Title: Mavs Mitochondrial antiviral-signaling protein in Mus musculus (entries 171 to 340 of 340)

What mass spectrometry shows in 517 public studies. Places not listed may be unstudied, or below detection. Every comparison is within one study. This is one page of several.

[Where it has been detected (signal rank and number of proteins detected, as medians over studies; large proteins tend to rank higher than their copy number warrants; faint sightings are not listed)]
- blastocyst — #2700 of 5100 (2 studies, 2500 to 3000)
- granulosa cells — #2200 of 3200 (1 study)
- bone marrow — #3500 of 7600 (2 studies, 2700 to 4200)
- preMegE bone marrow progenitors — #2600 of 4200 (1 study)
- mIMCD-3 cells — #2800 of 5100 (2 studies, 2100 to 3600)
- thymus — #3600 of 7900 (2 studies, 3500 to 3700)
- testis — #3200 of 6200 (6 studies, 2000 to 3700)
- MEF cells — #2900 of 5100 (1 study)
- sciatic nerve — #3400 of 6700 (4 studies, 1900 to 4700)
- lymph node T cells — #3400 of 7000 (1 study)
- cortico-hippocampal neurons — #2500 of 3800 (1 study)
- reprogrammed hepatocytes — #2600 of 3800 (1 study)
- retina — #3500 of 7300 (3 studies, 2500 to 3900)
- pancreatic cancer organoids — #3000 of 5100 (1 study)
- MutuDC cells — #3400 of 6400 (1 study)
- B cells — #3500 of 6800 (2 studies, 2400 to 4500)
- cortical cultures — #2700 of 4200 (1 study)
- kidney glomerulus — #4000 of 8800 (1 study)
- podocytes — #3700 of 7400 (1 study)
- spinal cord macrophages — #3900 of 8400 (1 study)
- pancreatic epithelial cells — #3200 of 5400 (1 study)
- small intestine — #3600 of 6900 (1 study)
- paw skin — #3700 of 6900 (2 studies, 3000 to 4300)
- B16 cells — #3300 of 5600 (1 study)
- thalamus — #4200 of 8800 (1 study)
- spermatocytes — #3700 of 7000 (1 study)
- nucleus pulposus — #2900 of 4300 (1 study)
- hypothalamus — #3700 of 6700 (4 studies, 3000 to 3800)
- spermatogonia — #3900 of 7300 (1 study)
- spinal cord neural stem cells — #3400 of 5400 (1 study)
- embryo head — #4000 of 7400 (1 study)
- posterior presomitic mesoderm — #4000 of 7400 (1 study)
- anterior presomitic mesoderm — #4100 of 7500 (1 study)
- hippocampus — #3900 of 6700 (8 studies, middle half 3300 to 4100)
- gastruloids — #3400 of 5000 (1 study)
- hematopoietic progenitor cells — #3900 of 6600 (1 study)
- hippocampal neurons — #4100 of 7300 (2 studies, 4100 to 4200)
- thoracic aorta — #4400 of 7900 (1 study)
- somites — #4300 of 7500 (1 study)
- striatum — #4600 of 8300 (2 studies, 4400 to 4700)
- cerebral cortex — #3900 of 6100 (4 studies, 2800 to 4700)
- brain — #4200 of 6700 (11 studies, middle half 2700 to 4900)
- pelvis — #4000 of 6100 (1 study)
- lung fibroblasts — #4400 of 7100 (1 study)
- cardiac outflow tract — #4100 of 6200 (1 study)
- cerebellum — #4300 of 6500 (2 studies, 4000 to 4500)
- head — #4000 of 5800 (1 study)
- cortex — #4300 of 6700 (1 study)
- neuroblastoma tumor — #5000 of 8200 (2 studies, 3300 to 6600)
- dorsal root ganglion — #6000 of 8800 (2 studies, 5500 to 6500)

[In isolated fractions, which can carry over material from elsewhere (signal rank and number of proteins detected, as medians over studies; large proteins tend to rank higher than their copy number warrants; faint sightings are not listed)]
- liver, nuclear extract — #440 of 6500 (1 study)
- triceps brachii muscle, soluble fraction — #190 of 720 (1 study)
- liver, mitochondria — #370 of 2000 (3 studies, 320 to 420)
- kidney, nuclear extract — #720 of 7200 (1 study)
- heart, mitochondria — #310 of 1300 (1 study)
- brown adipose tissue, mitochondria — #580 of 4300 (1 study)
- skeletal muscle, integral membranes — #330 of 1100 (1 study)
- heart, membranes — #820 of 3800 (2 studies, 710 to 920)
- C2C12 cells, nucleus — #1000 of 5800 (1 study)
- liver, cytoplasm — #1200 of 6600 (1 study)
- bone marrow, membranes — #1400 of 8500 (1 study)
- lung, nuclear extract — #1400 of 7400 (1 study)
- GT1-7 cells, light organelle pellet — #1000 of 3500 (1 study)
- gastrocnemius muscle, soluble fraction — #1100 of 4300 (1 study)
- embryonic stem cells, nucleus — #1400 of 6700 (1 study)

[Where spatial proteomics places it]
- mitochondrion — cortical neurons, primary neurons, E14TG2a cells

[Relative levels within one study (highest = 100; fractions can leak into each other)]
- skeletal muscle 100, liver 69, spleen 67, kidney 67, down to telencephalon 33
- lung 100, kidney 85, spleen 40, thymus 22
- muscle-tendon junction 100, skeletal muscle 88, tendon 34
- liver 100, kidney 75, brain 29
- liver 100, skeletal muscle 83, heart 64, gonadal adipose tissue 48, down to brain 16
- paw skin 100, sciatic nerve 87, dorsal spinal cord 80, dorsal root ganglion 34

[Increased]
- aorta segments of adult male Ldlr-/- mice; angiotensin II infusion vs saline: 1.9x (n=48)
- sorted CD45-intermediate B220-intermediate IgM-negative pro- and pre-B cell precursors from bone marrow of mice; leukemia with heterozygous mutant IL7R vs control pro/pre-B cells: 1.6x (n=3)
- brain of C57BL/6J mice; 4 weeks vs 1 week of age: 1.7x (n=9)
- crude mitochondrial fraction from brown adipose tissue of adult mice; cold (6 °C) for 7 days vs thermoneutrality (30 °C): 1.8x (n=3)
- EpCAM+ colonic epithelial cells sorted from distal colon of C57BL/6 mice; wild-type C. rodentium-attached cells (6 dpi) vs uninfected: 1.4x (n=3)
- EpCAM+ colonic epithelial cells sorted from distal colon of C57BL/6 mice; CRM12 C. rodentium-attached cells (6 dpi) vs uninfected: 1.4x (n=3)
- mouse embryonic fibroblasts and early iPSC colonies during reprogramming with Yamanaka factors; CYLD-deficient vs wild-type, day 3 of reprogramming: 1.5x (n=3)
- immortalized mouse embryonic fibroblasts; Clpp knockout vs control, both with non-targeting siRNA: 1.7x (n=3)
- kidney of C57BL/6J mice; 4 weeks vs 1 week of age: 3.3x (n=10)
- leukemia stem cell-enriched GFP+Kit+ bone marrow cells from mice transplanted with LSK cells transduced with an oncogene; AML1-ETO-driven vs MLL-AF9-driven leukemia: 2.4x (n=4)
- liver of male C57BL/6 mice; NPLC0393 vs no NPLC0393, both with CCl4: 1.5x (n=3)
- liver of C57BL/6J mice; 4 weeks vs 1 week of age: 2.6x (n=10)
- livers of adult female mice after 24 h fasting; hepatocyte Tsc1 knockout vs wild type: 1.4x (n=4)
- cultured primary mouse mast cells; IL-4 vs untreated: 1.8x (n=4)
- cultured primary mouse mast cells; IgE and IL-4 vs untreated: 1.9x (n=4)
- cultured primary mouse mast cells; IL-4 and IL-33 vs untreated: 1.7x (n=4)
- cultured primary mouse mast cells; IgE, IL-4 and IL-33 vs untreated: 1.6x (n=4)
- oocytes isolated from mouse ovaries; postnatal day 15 vs day 10: 1.8x (n=6)
- conditioned medium from ex vivo cultured perigonadal adipose tissue of adult male C57BL/6J mice; overfeeding-induced obesity vs ad libitum obesity: 1.5x (n=5)
- sorted blood reticulocytes of mice; Ube2h conditional knockout (Vav1-Cre) vs wild type: 1.3x (n=3)
- synaptic membrane fraction from striatum of mice; glutamatergic neuron-specific Fbxo7 knockout vs wild type: 1.5x (n=3)
- subcutaneous white adipose tissue of male C57BL/6J mice; cold (5 °C) vs thermoneutral (30 °C), 3 weeks: 2.2x (n=5)
- superior mesenteric artery of 14-week-old mice; smooth muscle-specific LRP1 knockout vs wild type: quantified only in LRP1 knockout (n=4)
- white adipose tissue of mice; 5% protein vs 20% protein diet, both high-carbohydrate, wild type: 1.7x (n=4)

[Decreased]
- 3T3-L1 adipocytes differentiated in culture; Lactobacillus reuteri lysate vs untreated, day 8 of differentiation: 1.6x (n=4)
- primary B cells from mouse lymph nodes; activated vs naive: 2x (n=3)
- B cells purified from lymph nodes of adult C57BL/6 mice; anti-CD40 + IL-4 (40 h) vs naive: 1.5x (n=3)
- B cells purified from lymph nodes of adult C57BL/6 mice; anti-IgM + anti-CD40 (40 h) vs naive: 1.5x (n=3)
- B cells purified from lymph nodes of adult C57BL/6 mice; anti-IgM + anti-CD40 + IL-4 (40 h) vs naive: 1.6x (n=3)
- CD8+ T cells from wild-type mice; CD3/CD28 stimulation for 48 h vs not stimulated, Foxk1 knockout: 2x (n=4)
- cochleae of male BALB/c mice vs cochleae of adult male BALB/c mice; neonatal vs normal-hearing adult: quantified only in Normal adult (n=3)
- immortalized mouse embryonic fibroblasts; Lonp1 siRNA knockdown vs non-targeting siRNA, both in Clpp knockout cells: 1.5x (n=3)
- mouse embryonic stem cells (E14TG2a) differentiated towards epiblast-like cells; 48 h of epiblast-like cell induction vs untreated: 4.7x (n=4)
- mouse embryonic stem cells (E14TG2a) differentiated towards epiblast-like cells; 72 h of epiblast-like cell induction vs untreated: 5.4x (n=4)
- mouse E14Tg2a embryonic stem cells; serum/LIF steady state vs 2iL ground state: 4.1x (n=3)
- mouse E14Tg2a embryonic stem cells; epiblast-like stem cells (72 h) vs 2iL ground state: 4.1x (n=3)
- mouse E14Tg2a embryonic stem cells; 2iL to serum/LIF for 1 day vs 2iL: 1.9x (n=3)
- mouse E14Tg2a embryonic stem cells; 2iL to serum/LIF for 3 days vs 2iL: 3.4x (n=3)
- mouse E14Tg2a embryonic stem cells; 2iL to serum/LIF for 7 days vs 2iL: 3.9x (n=3)
- female 1.8 XX mouse embryonic stem cells; XO vs XX wild type: 1.8x (n=6)
- gastrocnemius muscle of adult male mice; COX10 knockout vs wild type: 1.6x (n=3)
- mouse embryonic stem cell-derived gastruloids; 72 h vs 0 h: 1.6x (n=3)
- heart tissue of mice; heterozygous Chchd10 mutant knock-in vs wild type: 1.7x (n=4)
- NP-40 soluble fraction of left ventricles of 14-17 week old mice; Rbm20 P635L knock-in vs wild type: 1.8x (n=6)
- NP-40 soluble fraction of left ventricles of 14-17 week old mice; Rbm20 R636Q knock-in vs wild type: 1.9x (n=6)
- immortalized mouse macrophages (wild type); LPS (6 h) vs untreated: 1.6x (n=3)
- immortalized mouse macrophages with CRISPR MARCKS knockout; LPS (24 h) vs untreated, in MARCKS knockout cells: 1.7x (n=3)
- kidney of adult mice; unilateral ureteral obstruction vs sham operation: 2.6x (n=5)
- whole lenses of postnatal day 30 C57BL/6J mice vs whole lenses of postnatal day 1 C57BL/6J mice; postnatal day 30 vs postnatal day 1, wild type: 1.3x (n=3)
- liver of male C57BL/6 mice; CCl4 vs olive oil control: 1.5x (n=3)
- cytoplasmic fraction of livers from 3-month-old C57BL/6 mice; hepatocyte-specific Atg7 knockout vs control: 1.6x
- lung tissue of mice; bleomycin-induced fibrosis at day 28 vs healthy day 0: 1.6x (n=4)
- mouse MIN6 pancreatic beta-cells; Tmed6 knockdown vs control: 1.9x (n=4)
- mouse NIH-3T3 fibroblasts; valinomycin vs vehicle: 1.8x (n=3)
- mouse NIH/3T3 fibroblasts; cycloheximide vs control: 2.1x (n=4)
- pancreas of mice; cerulein-induced acute pancreatitis vs sham: 1.5x (n=6)
- phagosomes isolated from RAW264.7 mouse macrophages; IFN-γ activation vs resting: 2x (n=3)

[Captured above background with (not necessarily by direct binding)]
- streptavidin pull-downs of biotinylated proteins from cortex of adult mice with astrocyte-specific AAV expression; astrocyte TurboID pull-down vs tdTomato control pull-down, both LPS-injected: quantified only in TurboID LPS (n=3)
- streptavidin pull-downs of biotin-tetrazine clicked proteins from mouse DC2.4 dendritic cells; 10 µM sterculic acid vs vehicle, no LPS: 2.9x (n=3)
- streptavidin pull-downs of biotin-tetrazine clicked proteins from mouse DC2.4 dendritic cells; 10 µM sterculic acid vs vehicle, both after 100 ng/mL LPS for 24 h: 2.2x (n=3)
- chromatin immunoprecipitates from formaldehyde-crosslinked liver of C57BL/6N mice; PROX1 pull-down vs IgG control: quantified only in PROX1 (n=4)

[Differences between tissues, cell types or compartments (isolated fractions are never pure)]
- Mus musculus; isolated brain endothelial cells vs full brain tissue: 2.4x higher (n=4)
- Mus musculus; dorsal spinal cord vs dorsal root ganglia: 2.3x higher (n=6)
- Mus musculus; heart vs skeletal muscle: 2.4x lower (n=4)
- Mus musculus; kidney vs brain: 2.5x higher (n=2)
- Mus musculus nuclear extract; kidney vs liver, ZT4: 1.7x lower (n=3)
- Mus musculus nuclear extract; kidney vs liver, ZT10: 2.4x lower (n=3)
- Mus musculus; liver vs brain: 3.4x higher (n=2)
- Mus musculus membranes; lung vs liver: 3.5x lower (n=3)
- Mus musculus nuclear extract; lung vs liver, ZT7: 1.9x lower (n=3)
- Mus musculus nuclear extract; lung vs liver, ZT10: 3.6x lower (n=3)
- Mus musculus; preCFU-E vs preMegE, both wild type: 1.6x higher (n=3)
- soleus muscle of mice, dissected into parts; tendon vs central muscle: 2.6x lower (n=4)
- soleus muscle of mice, dissected into parts; tendon vs muscle-tendon junction: 3.2x lower (n=4)
- Mus musculus; thymus vs spleen: 2.1x lower (n=3)

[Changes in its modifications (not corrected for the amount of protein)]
- S152 phosphorylation (Q8VCF0): 3T3-L1 adipocytes differentiated in culture from fibroblasts; BCNU and auranofin (2 h) vs untreated, both without insulin: 2.2x higher (n=4)
- S152 phosphorylation (Q8VCF0): 3T3-L1 adipocytes differentiated in culture from fibroblasts; insulin stimulation vs no insulin, both untreated: 2.4x higher (n=4)
- S152 phosphorylation (Q8VCF0): mouse 3T3-L1 adipocytes differentiated in culture; insulin (100 nM, 10 min) vs no insulin, in control cells: quantified only in control insulin (n=6)
- S152 phosphorylation (Q8VCF0): mouse Ba/F3 pro-B cells expressing JAK2 V617F; MEK inhibitor vs DMSO: 1.7x lower (n=4)
- S152 phosphorylation (Q8VCF0): mouse Ba/F3 pro-B cells expressing JAK2 V617F; Ybx1 shRNA knockdown vs non-targeting shRNA: 1.6x lower (n=4)
- S152 phosphorylation (Q8VCF0): mouse Ba/F3 cells expressing FLT3-ITD with the insertion in the juxtamembrane domain; quizartinib (24 h) vs untreated: 2.1x lower (n=4)
- S152 phosphorylation (Q8VCF0): ULK1/ULK2 double knockout mouse embryonic fibroblasts; HBSS starvation (1 h) vs fed DMEM, in ULK1-re-expressing cells: 1.5x lower (n=5)
- S152 phosphorylation (Q8VCF0): left ventricle tissue of adult mice; enalapril and metoprolol vs saline, in sham-operated mice: 2.9x lower (n=6)
- S152 phosphorylation (Q8VCF0): liver of adult male mice refed for 4 h after an 18 h fast; hepatocyte-specific Lkb1 knockout vs wild type, refed state: 4x higher (n=3)
- S152 phosphorylation (Q8VCF0): quiescent primary lung fibroblasts from mice, grown to confluence in culture; 450 mOsm/l medium vs 350 mOsm/l control, both at 37 °C: 1.4x higher (n=2)
- S152 phosphorylation (Q8VCF0): quiescent primary lung fibroblasts from mice, grown to confluence in culture; 32 °C vs 37 °C, both in 350 mOsm/l medium: 1.4x lower (n=2)
- S172 phosphorylation (Q8VCF0): liver of mice; long-acting glucagon analogue vs vehicle, chow diet: 4.6x higher (n=4)
- S175 phosphorylation (Q8VCF0): mouse 3T3-L1 adipocytes differentiated in culture; dexamethasone vs untreated, both insulin-stimulated: 1.9x higher (n=4)
- S179 phosphorylation (Q8VCF0): 3T3-L1 adipocytes differentiated in culture from fibroblasts; insulin stimulation vs no insulin, both untreated: 2.6x higher (n=4)
- S186 phosphorylation (Q8VCF0): 3T3-L1 adipocytes differentiated in culture from fibroblasts; insulin stimulation vs no insulin, both untreated: 3.4x higher (n=4)
- S186 phosphorylation (Q8VCF0): mouse 3T3-L1 adipocytes differentiated in culture; insulin (100 nM, 10 min) vs no insulin, in control cells: 2.4x higher (n=6)
- S186 phosphorylation (Q8VCF0): mouse 3T3-L1 adipocytes differentiated in culture; insulin (100 nM, 10 min) vs no insulin, in MPQ-treated cells: 2.5x higher (n=4)
- S186 phosphorylation (Q8VCF0): mouse 3T3-L1 adipocytes differentiated in culture; chronic insulin vs untreated, both insulin-stimulated: 1.9x lower (n=4)
- S220 phosphorylation (Q8VCF0): 3T3-L1 adipocytes differentiated in culture from fibroblasts; BCNU and auranofin (2 h) vs untreated, both without insulin: 3.6x higher (n=4)
- S220 phosphorylation (Q8VCF0): 3T3-L1 adipocytes differentiated in culture from fibroblasts; BCNU and auranofin (2 h) vs untreated, both stimulated with insulin: 2x higher (n=4)
- S220 phosphorylation (Q8VCF0): 3T3-L1 adipocytes differentiated in culture from fibroblasts; insulin stimulation vs no insulin, both untreated: 11x higher (n=4)
- S220 phosphorylation (Q8VCF0): mouse Ba/F3 pro-B cells expressing JAK2 V617F; Ybx1 shRNA knockdown vs non-targeting shRNA: quantified only in shNT control (n=4)
- S384 phosphorylation (Q8VCF0): mouse Ba/F3 pro-B cells expressing JAK2; JAK2 V617F vs wild-type JAK2, both untreated: quantified only in WT untreated (n=4)